Mdn1 (Midasin) in Mus musculus [A2ANY6]

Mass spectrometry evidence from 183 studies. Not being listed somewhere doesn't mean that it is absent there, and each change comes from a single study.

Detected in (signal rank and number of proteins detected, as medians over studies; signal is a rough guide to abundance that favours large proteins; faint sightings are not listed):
spermatogonia; no. 28 of 4600 (1 study)
MH22a cells; no. 83 of 6300 (1 study)
lymph node T cells; no. 180 of 7000 (1 study)
N9 microglia; no. 180 of 6300 (1 study)
ML-1 cells; no. 210 of 7000 (1 study)
NSC-34 cells; no. 220 of 6300 (1 study)
gastruloids; no. 220 of 5000 (1 study)
LLC cells; no. 300 of 5500 (1 study)
CGR8 cells; no. 330 of 6000 (1 study)
Th17 cells; no. 380 of 6000 (1 study)
activated B cells; no. 480 of 7800 (2 studies)
embryonic stem cells; no. 430 of 4900 (14 studies, middle half 270 to 550)
embryo; no. 460 of 5700 (1 study)
blood myeloid cells; no. 480 of 6000 (1 study)
Th2 cells; no. 560 of 7200 (2 studies, 330 to 800)
spinal cord neural stem cells; no. 530 of 5400 (1 study)
kidney glomerulus; no. 680 of 8800 (1 study)
somites; no. 650 of 7500 (1 study)
Ba/F3 cells; no. 530 of 4900 (3 studies, 520 to 1200)
anterior presomitic mesoderm; no. 670 of 7500 (1 study)
head; no. 590 of 5800 (1 study)
blood progenitor cells; no. 780 of 8300 (1 study)
MIN6 cells; no. 840 of 8300 (1 study)
posterior presomitic mesoderm; no. 800 of 7400 (1 study)
cortical astrocytes; no. 810 of 6500 (1 study)
mini-oocytes; no. 790 of 6000 (1 study)
LM3 cells; no. 780 of 5800 (1 study)
naive CD8+ T cells; no. 760 of 4700 (2 studies, 390 to 1100)
testis; no. 940 of 6600 (4 studies, 27 to 1900)
pancreas; no. 1100 of 7900 (1 study)
neocortex; no. 970 of 5100 (1 study)
fibroblasts; no. 1100 of 6400 (2 studies, 1100 to 1200)
cytotoxic T cells; no. 1100 of 6600 (5 studies, 1100 to 1500)
cancer-associated fibroblasts; no. 1100 of 5500 (1 study)
AML cells; no. 1100 of 5600 (1 study)
T cells; no. 1100 of 5100 (2 studies, 720 to 1400)
retinal progenitor cells; no. 1000 of 4700 (1 study)
primary neurons; no. 1500 of 9200 (1 study)
spleen B cells; no. 1200 of 5900 (2 studies, 1000 to 1400)
primary myoblasts; no. 1200 of 5000 (2 studies, 640 to 1700)
KP-1 cells; no. 990 of 3600 (1 study)
embryonic fibroblasts; no. 1400 of 6700 (8 studies, middle half 240 to 2200)
CD8+ T cells; no. 1400 of 6800 (7 studies, 170 to 3200)
B16 cells; no. 1300 of 5600 (1 study)
preCFU-E bone marrow progenitors; no. 1200 of 4400 (1 study)
Pfa1 cells; no. 1100 of 4100 (1 study)
spinal cord stem cell cultures; no. 1300 of 4900 (1 study)
KPK cells; no. 1100 of 3700 (1 study)
hepatocytes; no. 1600 of 7100 (2 studies)
hepatoma cells; no. 1800 of 8600 (1 study)
pluripotent stem cells; no. 1600 of 7000 (1 study)
mIMCD-3 cells; no. 1400 of 4700 (1 study)
preMegE bone marrow progenitors; no. 1400 of 4200 (1 study)
pre-B cells; no. 1200 of 3100 (1 study)
kidney medullary cells; no. 1400 of 4200 (1 study)
back skin; no. 1400 of 3600 (1 study)
cardiomyocytes; no. 1700 of 5500 (1 study)
embryonic cerebral cortex; no. 1900 of 6200 (2 studies, 1800 to 2000)
bEnd.3 cells; no. 1800 of 5600 (1 study)
podocytes; no. 1800 of 5500 (2 studies, 1800 to 1900)
B cells; no. 2000 of 6000 (3 studies, 44 to 2500)
neural stem cells; no. 1500 of 3400 (1 study)
Hoxb8 progenitor cells; no. 1800 of 4800 (1 study)
CD4+ T cells; no. 2200 of 7100 (6 studies, 280 to 3000)
IMG microglial cells; no. 2400 of 7700 (2 studies, 2300 to 2500)
forepaw; no. 1700 of 3500 (1 study)
full-grown oocytes; no. 1900 of 4200 (1 study)
glomeruli; no. 2900 of 9700 (1 study)
forearm bone; no. 2500 of 6400 (1 study)
bone marrow inflammatory monocytes; no. 2600 of 6700 (1 study)
bone marrow-derived macrophages; no. 2700 of 7100 (2 studies, 840 to 4500)
glomerular endothelial cells; no. 2000 of 4000 (1 study)
induced regulatory T cells; no. 2000 of 3800 (1 study)
forebrain; no. 2900 of 7600 (1 study)
cortical neurons; no. 2600 of 6000 (3 studies, 1800 to 4100)
preosteoclasts; no. 2500 of 5600 (1 study)
spleen; no. 3000 of 7500 (5 studies, 62 to 5400)
bone marrow; no. 3100 of 7600 (2 studies, 2500 to 3700)
AML12 cells; no. 2200 of 3700 (1 study)
osteoclasts; no. 2100 of 3400 (1 study)
femur; no. 2900 of 6200 (1 study)
brown adipose tissue; no. 2300 of 3900 (2 studies, 1700 to 2900)
heart; no. 2200 of 3600 (4 studies, 230 to 4200)
ileum; no. 2900 of 6100 (1 study)
brain endothelial cells; no. 2400 of 4300 (1 study)
lineage-negative bone marrow cells; no. 2400 of 4000 (1 study)
hematopoietic progenitor cells; no. 3100 of 6600 (1 study)
thymus; no. 3500 of 8000 (1 study)
C2C12 cells; no. 3100 of 6100 (2 studies)
kidney; no. 3600 of 8200 (3 studies, 910 to 5200)
kidney tubules; no. 3100 of 6100 (2 studies, 3000 to 3200)
small intestine; no. 3000 of 5200 (1 study)
bone marrow monocytes; no. 2700 of 4100 (1 study)
BV-2 cells; no. 3600 of 7100 (2 studies, 2900 to 4200)
hippocampus; no. 3400 of 6300 (2 studies, 2800 to 4100)
iKras PDAC cells; no. 3100 of 5100 (1 study)
lung fibroblasts; no. 3800 of 7100 (1 study)
liver; no. 4000 of 7400 (11 studies, middle half 3200 to 4000)
microglia; no. 3700 of 6300 (3 studies, 2400 to 4100)
pancreatic cancer cells; no. 4000 of 7100 (1 study)
small intestine epithelium; no. 3300 of 4900 (1 study)
distal colon; no. 3600 of 6000 (1 study)
pelvis; no. 3700 of 6100 (1 study)
large intestine; no. 4100 of 7300 (1 study)
brain; no. 4200 of 7600 (4 studies, 970 to 5400)
cerebral cortex; no. 4300 of 7500 (2 studies, 3000 to 5600)
proximal colon; no. 3800 of 5900 (1 study)
skin fibroblasts; no. 3700 of 5400 (1 study)
stomach; no. 4500 of 7700 (2 studies, 3700 to 5200)
intestinal epithelial cells; no. 4400 of 7300 (1 study)
colon; no. 4500 of 7500 (1 study)
liver sinusoidal endothelial cells; no. 4300 of 6500 (1 study)
thalamus; no. 5200 of 8800 (1 study)
lung; no. 4800 of 7700 (4 studies, 2500 to 6500)

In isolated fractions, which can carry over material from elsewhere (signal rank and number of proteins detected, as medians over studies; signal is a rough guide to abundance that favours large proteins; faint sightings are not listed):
embryonic stem cells, nuclear extract; no. 59 of 3800 (1 study)
early differentiated embryonic stem cells, chromatin; no. 110 of 4200 (1 study)
epiblast stem cells, chromatin; no. 110 of 4000 (1 study)
embryonic stem cells, nucleus; no. 160 of 4200 (3 studies, 76 to 1000)
stem cells, chromatin; no. 220 of 4600 (1 study)
J774 macrophages, light membranes; no. 280 of 3100 (1 study)
leptotene/zygotene spermatocytes, chromatin; no. 260 of 1700 (1 study)
C2C12 cells, nucleus; no. 530 of 5800 (1 study)
forebrain excitatory neurons, nucleus; no. 400 of 2100 (1 study)
pancreas, soluble fraction; no. 570 of 4000 (1 study)
embryonic stem cells, chromatin; no. 570 of 3500 (5 studies, 52 to 730)
brain, pericentric heterochromatin; no. 550 of 2800 (1 study)
pluripotent stem cells, chromatin; no. 960 of 5600 (1 study)

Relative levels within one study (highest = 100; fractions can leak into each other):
microglia 100, BV-2 cells 76, cultured microglia 12
bone marrow 100, spleen 92, liver 74, small intestine 73, down to gonadal adipose tissue 39

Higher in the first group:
LPS + IL-4 stimulation vs naive [primary B cells from mouse lymph nodes, activated in culture]: 8.8× (n=3)
activated vs naive [primary B cells from mouse lymph nodes]: 5.1× (n=3)
LPS and IL-4 (24 h) vs naive [CD19+ B cells sorted from lymph nodes of adult C57BL/6 mice]: 3.5× (n=3)
anti-CD40 (40 h) vs naive [B cells purified from lymph nodes of adult C57BL/6 mice]: 2.3× (n=3)
anti-CD40 + IL-4 (40 h) vs naive [B cells purified from lymph nodes of adult C57BL/6 mice]: 3.9× (n=3)
anti-IgM (40 h) vs naive [B cells purified from lymph nodes of adult C57BL/6 mice]: 4.5× (n=3)
anti-IgM + anti-CD40 (40 h) vs naive [B cells purified from lymph nodes of adult C57BL/6 mice]: 5× (n=3); this study has 2 more such comparisons
Candida albicans infection (5 days) vs PBS injection [flow-sorted bone marrow neutrophils of adult mice]: 4× (n=3)
CD3/CD28 activation for 24 h vs non-stimulated, empty vector [primary CD4+ T cells from mice transduced with an empty vector]: 1.6× (n=4)
CD3/CD28 activation for 48 h vs non-stimulated, empty vector [primary CD4+ T cells from mice transduced with an empty vector]: 1.6× (n=4)
CD3/CD28 stimulation for 48 h vs not stimulated, Foxk1 knockout [CD8+ T cells from wild-type mice]: 1.9× (n=4)
Kras G12D induction (doxycycline 24 h) vs uninduced [organic phase (non-RNA-bound) protein fraction (OOPS) of mouse iKras pancreatic ductal adenocarcinoma cells]: 1.6× (n=8)
wild-type Citrobacter rodentium infection vs uninfected [intestinal epithelial cells isolated from the colon of mice]: 1.5× (n=2)
Ndufs4 knockout vs non-targeting control [allograft tumors of mouse melanoma cells grown in C57BL/6 mice]: 1.6× (n=4)
4F mini-oocytes (day 21) vs in vivo fully grown oocytes [oocyte-like cells (mini-oocytes) induced in culture from mouse embryonic stem cells vs fully grown oocytes collected from ovaries of mice]: 4.6× (n=3)
8F mini-oocytes (day 21) vs in vivo fully grown oocytes [oocyte-like cells (mini-oocytes) induced in culture from mouse embryonic stem cells vs fully grown oocytes collected from ovaries of mice]: 3.7× (n=3)
24 h activation with anti-CD3/CD28 vs resting, young mice [naive CD4+ T cells purified from spleens of mice]: 7.9× (n=3)

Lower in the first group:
Myc knockout vs control [splenic follicular B cells from mice, sorted and activated in culture with anti-IgM and IL-4 for 24 h]: 1.8× (n=3)
ZNG1 mutant vs wild type, both with Beng50 [cultured mouse cells with mutant ZNG1 vs cultured mouse cells with wild-type ZNG1]: 1.7× (n=4)
120 h vs 0 h [mouse embryonic stem cell-derived gastruloids]: 1.5× (n=3)
day 4 neutrophils vs day 0 progenitors, control cells [neutrophils differentiated from mouse Hoxb8 cells for 4 days vs mouse Hoxb8 cell-derived progenitors, before differentiation]: 5.1× (n=3)
ethanol vs untreated, in Bbs4 knockout cells [mouse kidney medullary (KM) cells]: 3.1× (n=3)
IL-4 vs untreated [cultured primary mouse mast cells]: 1.6× (n=4)
IgE and IL-4 vs untreated [cultured primary mouse mast cells]: 3.1× (n=4)
IgE and IL-33 vs untreated [cultured primary mouse mast cells]: 1.5× (n=4)
IL-4 and IL-33 vs untreated [cultured primary mouse mast cells]: 1.6× (n=4)
IgE, IL-4 and IL-33 vs untreated [cultured primary mouse mast cells]: 2.4× (n=4)
P0 vs E17 [neocortex lysate of CD-1 mice]: 1.9× (n=3)
postnatal day 5 vs day 2 [oocytes isolated from mouse ovaries]: 1.9× (n=6)
postnatal day 15 vs day 10 [oocytes isolated from mouse ovaries]: 6.5× (n=6)
ERK inhibitor (24 h) vs DMSO [primary myoblasts isolated from mouse gastrocnemius muscle and expanded in culture]: 2.6× (n=3)

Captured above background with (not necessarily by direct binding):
FLAG-Eif4a2 PTC pull-down vs empty FLAG vector [anti-FLAG pull-downs from Eif4a2-knockout mouse embryonic stem cells]: 4.4× (n=3)
SPIC-GFP pull-down vs wild-type control pull-down, 2i inhibitors and LIF for 3 days [anti-GFP pull-downs from nuclear extracts of mouse E14 embryonic stem cells]: 16× (n=3)
KLF5 antibody pull-down vs IgG control [anti-KLF5 and control IgG immunoprecipitations from mouse E14 embryonic stem cells]: 5.8× (n=3)
HRP-coated E. coli phagosome labeling vs unlabeled E. coli control [phagosome lumen proximity-labeling pull-downs from immortalized mouse bone marrow-derived macrophages]: 3.2× (n=3)

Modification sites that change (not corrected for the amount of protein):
S2906 phosphorylation (A2ANY6): ruxolitinib and EPO vs EPO alone, wild-type JAK2 [mouse Ba/F3 pro-B cells expressing JAK2]: quantified only in WT EPO (n=4)
S4883 phosphorylation (A2ANY6): 30 min of epiblast-like cell induction vs untreated [mouse embryonic stem cells (E14TG2a) differentiated towards epiblast-like cells]: 8.4× lower (n=4)
S4883 phosphorylation (A2ANY6): 1 h of epiblast-like cell induction vs untreated [mouse embryonic stem cells (E14TG2a) differentiated towards epiblast-like cells]: 6.2× lower (n=4)
S4883 and/or T4888 phosphorylation (A2ANY6): chronic insulin vs untreated, both insulin-stimulated [mouse 3T3-L1 adipocytes differentiated in culture]: 1.7× lower (n=4)
S4927 phosphorylation (A2ANY6): chronic insulin vs untreated, both insulin-stimulated [mouse 3T3-L1 adipocytes differentiated in culture]: 2.1× lower (n=4)
S4927 phosphorylation (A2ANY6): quizartinib (24 h) vs untreated [mouse Ba/F3 cells expressing FLT3-ITD with the insertion in the juxtamembrane domain]: 1.8× higher (n=4)
S5012 phosphorylation (A2ANY6): JAK2 V617F vs wild-type JAK2, both untreated [mouse Ba/F3 pro-B cells expressing JAK2]: 1.8× higher (n=4)
S5012 phosphorylation (A2ANY6): EPO vs untreated, wild-type JAK2 [mouse Ba/F3 pro-B cells expressing JAK2]: 1.6× lower (n=4)
S5012 phosphorylation (A2ANY6): ruxolitinib and EPO vs EPO alone, wild-type JAK2 [mouse Ba/F3 pro-B cells expressing JAK2]: 1.6× higher (n=4)
T4888 phosphorylation (A2ANY6): 30 min of epiblast-like cell induction vs untreated [mouse embryonic stem cells (E14TG2a) differentiated towards epiblast-like cells]: 10× lower (n=4)
T4888 phosphorylation (A2ANY6): 1 h of epiblast-like cell induction vs untreated [mouse embryonic stem cells (E14TG2a) differentiated towards epiblast-like cells]: 5.4× lower (n=4)